== Rattus norvegicus Ddi2, DNA damage inducible 1 homolog 2 ==

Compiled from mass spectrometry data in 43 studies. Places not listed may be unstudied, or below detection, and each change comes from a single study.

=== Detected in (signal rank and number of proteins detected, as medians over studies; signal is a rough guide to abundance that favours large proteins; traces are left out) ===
- submandibular gland | rank 220 of 4700 (1 study)
- primary hepatocytes | rank 810 of 2200 (1 study)
- urine | rank 840 of 1900 (1 study)
- primitive heart tube | rank 1700 of 7100 (1 study)
- NR8383 cells | rank 1600 of 6000 (1 study)
- liver | rank 1300 of 3600 (8 studies, middle half 1100 to 1500)
- heart primordium | rank 1800 of 7200 (1 study)
- spinal cord | rank 1900 of 6700 (2 studies, 610 to 3300)
- lung | rank 2100 of 7600 (2 studies, 1900 to 2400)
- cerebellum molecular layer | rank 1800 of 5100 (1 study)
- cerebellar white matter | rank 1900 of 4900 (1 study)
- trigeminal ganglion | rank 1900 of 4800 (1 study)
- kidney | rank 2400 of 7300 (3 studies, 1600 to 2900)
- frontal cortex | rank 2400 of 6700 (1 study)
- neurointermediate lobe of pituitary | rank 2500 of 7400 (2 studies, 2200 to 2800)
- left atrium | rank 2300 of 5600 (1 study)
- right atrium | rank 2300 of 5700 (1 study)
- Sertoli cells | rank 2100 of 4400 (1 study)
- nucleus accumbens | rank 2500 of 5900 (2 studies, 2100 to 2800)
- prostate | rank 2000 of 3900 (1 study)
- left ventricle | rank 2500 of 5400 (1 study)
- PC12 cells | rank 2100 of 3900 (1 study)
- thymus | rank 2200 of 3800 (1 study)
- medial prefrontal cortex | rank 2400 of 4500 (1 study)
- spermatocytes | rank 2300 of 4300 (1 study)
- hippocampus | rank 2700 of 5600 (5 studies, 2000 to 3300)
- right ventricle | rank 2700 of 5300 (1 study)
- testis | rank 3000 of 5600 (1 study)
- astrocytes | rank 2400 of 3700 (1 study)
- INS-1 cells | rank 2900 of 5000 (1 study)
- cardiomyocytes | rank 3000 of 5500 (1 study)
- cortical neurons | rank 2900 of 4700 (1 study)
- INS-1E cells | rank 4400 of 10000 (1 study)
- spermatids | rank 2900 of 4200 (1 study)
- atrial cardiomyocytes | rank 3000 of 4400 (1 study)
- heart | rank 3700 of 6700 (1 study)
- cultured neuronal cells | rank 3900 of 6300 (1 study)
- bone marrow mesenchymal stromal cells | rank 4500 of 7300 (1 study)

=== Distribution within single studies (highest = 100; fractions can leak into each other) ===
- kidney 100, lung 72, skeletal muscle 39, testis 39
- fractions of INS-1E cells: cytoplasm 100, whole 52, nucleus 18, membranes 16

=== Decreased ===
- colonic epithelial cells isolated from male Wistar Munich rats | bile acid diet (1% w/w, 10 days) vs control diet | 1.3x (n=5)

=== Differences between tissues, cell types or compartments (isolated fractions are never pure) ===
- Rattus norvegicus INS-1E cells | membrane fraction vs total lysate | 3.8x lower (n=3)
- Rattus norvegicus INS-1E cells | nucleus vs total lysate | 3x lower (n=3)
- Rattus norvegicus | leg muscle vs kidney | 2.3x lower (n=4)
- Rattus norvegicus | testis vs kidney | 2.5x lower (n=4)